Title: PF3D7_1139800 Uncharacterized protein in Plasmodium falciparum

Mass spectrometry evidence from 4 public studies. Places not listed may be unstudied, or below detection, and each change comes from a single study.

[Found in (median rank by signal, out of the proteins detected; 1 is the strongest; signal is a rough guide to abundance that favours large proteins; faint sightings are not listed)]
cultured cells  rank 1700 of 3800 (2 studies, 1600 to 1900)
gametocytes  rank 2400 of 4300 (1 study)
asexual blood stage (Plasmodium falciparum with Homo sapiens)  rank 3200 of 5900 (1 study)

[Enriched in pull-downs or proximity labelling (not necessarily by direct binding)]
PfSAMS-GFP-BirA pull-down vs wild-type NF54 control pull-down, in streptavidin pull-downs from schizont-stage Plasmodium falciparum NF54 parasites cultured in human erythrocytes: quantified only in PfSAMS BioID (n=3)